# Tubal3 – Tubulin alpha chain-like 3, Mus musculus

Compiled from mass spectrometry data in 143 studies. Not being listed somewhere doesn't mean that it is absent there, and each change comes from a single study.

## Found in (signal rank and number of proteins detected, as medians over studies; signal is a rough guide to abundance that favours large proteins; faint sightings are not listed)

  primary neurons: no. 39 of 9200 (1 study)
  Hepa 1-6 cells: no. 48 of 4500 (1 study)
  C2C12 myotubes: no. 340 of 3100 (2 studies, 300 to 370)
  rod photoreceptors: no. 210 of 1100 (1 study)
  cone photoreceptors: no. 250 of 1100 (1 study)
  hypothalamus: no. 670 of 5200 (4 studies, 280 to 1500)
  Th2 cells: no. 1100 of 7100 (1 study)
  tendon: no. 680 of 2300 (1 study)
  cortical astrocytes: no. 500 of 1200 (1 study)
  intestinal smooth muscle: no. 460 of 960 (1 study)
  spleen: no. 1400 of 8200 (4 studies, 230 to 1900)
  circle of Willis: no. 960 of 4000 (1 study)
  hippocampus: no. 1100 of 4800 (20 studies, middle half 600 to 1800)
  brain: no. 1300 of 6000 (17 studies, middle half 600 to 2200)
  T-cell blasts: no. 1100 of 4100 (1 study)
  neuroblastoma tumor: no. 1600 of 8200 (2 studies, 990 to 2300)
  skeletal muscle: no. 1400 of 5600 (4 studies, 540 to 2400)
  full-grown oocytes: no. 1200 of 3800 (2 studies, 470 to 1800)
  visceral adipose tissue: no. 2000 of 8700 (1 study)
  intestine: no. 1900 of 7800 (2 studies, 1500 to 2300)
  CD8+ T cells: no. 1800 of 6900 (4 studies, 1500 to 3400)
  cerebellum: no. 2100 of 6600 (3 studies, 370 to 3900)
  cortex: no. 1400 of 2900 (2 studies, 630 to 2100)
  brown adipose tissue: no. 2200 of 7000 (2 studies, 2000 to 2500)
  embryonic fibroblasts: no. 2300 of 6800 (5 studies, 410 to 4200)
  pancreas: no. 2500 of 7900 (1 study)
  bone marrow-derived macrophages: no. 2400 of 6400 (2 studies, 1300 to 3400)
  subcutaneous adipose tissue: no. 2800 of 8700 (1 study)
  spinal cord: no. 1800 of 3500 (3 studies, 220 to 3300)
  lens fiber cells: no. 1500 of 2300 (1 study)
  jejunum: no. 2700 of 7600 (2 studies, 1500 to 3800)
  prefrontal cortex: no. 2300 of 5500 (2 studies, 1700 to 2900)
  lung: no. 2800 of 7900 (5 studies, 920 to 3700)
  cytotoxic T cells: no. 2600 of 6800 (2 studies)
  oocytes: no. 1900 of 3600 (2 studies, 1500 to 2300)
  hippocampal neurons: no. 2800 of 7300 (2 studies, 760 to 4800)
  ileum: no. 2600 of 6100 (1 study)
  striatum: no. 2800 of 7200 (4 studies, 19 to 3300)
  stomach: no. 3000 of 8000 (2 studies, 1600 to 4400)
  activated B cells: no. 3000 of 7800 (2 studies, 1800 to 4200)
  subcutaneous white adipose tissue: no. 2800 of 6900 (2 studies, 1500 to 4200)
  forebrain excitatory neurons: no. 2400 of 4700 (1 study)
  CLU177 cells: no. 2400 of 4100 (1 study)
  cultured microglia: no. 3100 of 7000 (1 study)
  RAW264.7 cells: no. 2600 of 5100 (2 studies, 2400 to 2800)
  somites: no. 3200 of 7500 (1 study)
  heart: no. 2700 of 4900 (5 studies, 1600 to 3300)
  blood myeloid cells: no. 3000 of 6000 (1 study)
  MII oocytes: no. 2800 of 5200 (2 studies, 2300 to 3300)
  podocytes: no. 3400 of 7400 (1 study)
  BV-2 cells: no. 3600 of 8100 (1 study)
  late 1-cell embryo: no. 2900 of 5200 (2 studies, 2200 to 3500)
  frontal cortex: no. 2900 of 5400 (2 studies, 2900 to 3000)
  liver: no. 3200 of 6300 (12 studies, middle half 1900 to 3600)
  colon (Mus musculus with Citrobacter rodentium): no. 2800 of 4700 (1 study)
  microglia: no. 3500 of 7000 (3 studies, 3100 to 4800)
  mini-oocytes: no. 3300 of 6000 (1 study)
  IMG microglial cells: no. 3900 of 8300 (1 study)
  small intestine: no. 3300 of 6000 (2 studies, 3100 to 3500)
  testis: no. 4100 of 8600 (3 studies, 880 to 4200)
  anterior presomitic mesoderm: no. 4000 of 7500 (1 study)
  spinal cord macrophages: no. 4300 of 8400 (1 study)
  proximal colon: no. 3800 of 5900 (1 study)
  intestinal epithelial cells: no. 4300 of 7300 (1 study)
  distal colon: no. 3900 of 6000 (1 study)
  posterior presomitic mesoderm: no. 4500 of 7400 (1 study)
  thalamus: no. 5000 of 8800 (1 study)
  retina: no. 4600 of 7300 (1 study)
  NIH-3T3 cells: no. 4600 of 6800 (1 study)
  colon epithelial cells: no. 5000 of 7700 (1 study)

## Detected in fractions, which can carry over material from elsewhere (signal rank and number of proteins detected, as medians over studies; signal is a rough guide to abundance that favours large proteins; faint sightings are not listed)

  striatum, synaptosomes: no. 42 of 7800 (1 study)
  hippocampus, cytosol: no. 69 of 7800 (1 study)
  cerebral cortex, cytosol: no. 83 of 8200 (1 study)
  hippocampus, soluble fraction: no. 96 of 1500 (1 study)
  cerebral cortex, synaptosomes: no. 310 of 8100 (1 study)
  cultured cancer cell lines, extracellular vesicles: no. 140 of 1400 (1 study)
  bone marrow, cytoplasm: no. 970 of 8000 (1 study)

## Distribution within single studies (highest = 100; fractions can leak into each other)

  brain 100, kidney 48, liver 31
  paw skin 100, dorsal spinal cord 98, sciatic nerve 51, dorsal root ganglion 33
  fractions of neural stem cells: cytosol 100, whole 42, nucleus 29
  septum 100, striatum 98, olfactory bulb 68, hippocampus 67, down to cerebellum 35
  fractions of 4T1 cells: blebbisomes 100, large extracellular vesicles 75, small extracellular vesicles 68, 2800 g pellet 50, down to motile vesicles 6

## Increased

  CD19+ B cells sorted from lymph nodes of adult C57BL/6 mice | LPS and IL-4 (24 h) vs naive | 6.8x (n=3)
  B cells purified from lymph nodes of adult C57BL/6 mice | anti-CD40 (40 h) vs naive | 9.3x (n=3)
  B cells purified from lymph nodes of adult C57BL/6 mice | anti-CD40 + IL-4 (40 h) vs naive | 7.3x (n=3)
  B cells purified from lymph nodes of adult C57BL/6 mice | anti-IgM (40 h) vs naive | 11x (n=3)
  B cells purified from lymph nodes of adult C57BL/6 mice | anti-IgM + anti-CD40 (40 h) vs naive | 9.5x (n=3); this study has 2 more such comparisons
  mini-gut organoids grown from mouse Lgr5+ intestinal stem cells in Matrigel | differentiated enterocyte-like state (Wnt inhibition with IWP-2) vs crypt-like state (Wnt stimulation with CHIR99021) | 1.6x (n=3)
  mini-gut organoids grown in Matrigel from mouse Lgr5+ intestinal stem cells | differentiated (Wnt inhibition, IWP-2) vs crypt-like (Wnt stimulation, CHIR99021) | 1.6x (n=3)
  oocytes isolated from mouse ovaries | postnatal day 15 vs day 10 | 6.7x (n=6)
  small intestinal crypts of young mice | dietary restriction vs ad libitum feeding | 2.2x (n=4)

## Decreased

  tibial bone marrow of adult male C57BL/6JCrl mice | adenine-induced chronic kidney disease vs control diet, both vehicle-treated | 1.6x (n=5)
  brain of C57BL/6J mice | 4 weeks vs 1 week of age | 3.3x (n=9)
  primary CD4+ T cells from mice transduced with an empty vector | CD3/CD28 activation for 24 h vs non-stimulated, empty vector | 1.6x (n=4)
  primary CD4+ T cells from mice transduced with an empty vector | CD3/CD28 activation for 48 h vs non-stimulated, empty vector | 2.3x (n=4)
  decellularized extracellular matrix of colon from mice | DSS colitis day 10 vs healthy | 1.7x (n=5)
  EpCAM+ colonic epithelial cells sorted from distal colon of C57BL/6 mice | wild-type C. rodentium-attached cells (6 dpi) vs uninfected | 3x (n=3)
  EpCAM+ colonic epithelial cells sorted from distal colon of C57BL/6 mice | CRM12 C. rodentium-attached cells (6 dpi) vs uninfected | 2.3x (n=3)
  oocyte-like cells (mini-oocytes) induced in culture from mouse embryonic stem cells vs fully grown oocytes collected from ovaries of mice | 4F mini-oocytes (day 21) vs in vivo fully grown oocytes | 28x (n=3)
  oocyte-like cells (mini-oocytes) induced in culture from mouse embryonic stem cells vs fully grown oocytes collected from ovaries of mice | 8F mini-oocytes (day 21) vs in vivo fully grown oocytes | 7.9x (n=3)

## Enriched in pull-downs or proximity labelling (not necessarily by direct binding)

  streptavidin pull-downs from medial forebrain bundle of adult mice with APEX2 expressed in dopaminergic neurons | APEX2 labeling vs APEX2-negative control | 2.7x (n=4)
  streptavidin pull-downs from ventral midbrain of adult mice with APEX2 expressed in dopaminergic neurons | APEX2 labeling vs APEX2-negative control | 6.9x (n=4)

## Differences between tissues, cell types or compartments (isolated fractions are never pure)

  extracellular vesicles from mouse 4T1 breast cancer cells | MoVes vs small EVs | 8.3x lower (n=3)
  extracellular vesicles from mouse 4T1 breast cancer cells | MoVes vs large EVs | 12x lower (n=3)
  Mus musculus | cerebellum vs frontal cortex | 1.8x lower (n=8)
  Mus musculus | dorsal spinal cord vs dorsal root ganglia | 2.7x higher (n=6)
  Mus musculus | kidney vs brain | 2.1x lower (n=2)
  Mus musculus | liver vs brain | 3.2x lower (n=2)
  mouse neural stem cells | nucleus vs cytosol | 3.4x lower (n=4)
  Mus musculus T-cell blasts | TIS vs parental cell lysate | 8.3x lower (n=3)
  Mus musculus T-cell blasts | TIS vs parental cell lysate | 56x lower (n=3)
  Mus musculus T-cell blasts | exosomes vs parental cell lysate | 1.8x lower (n=3)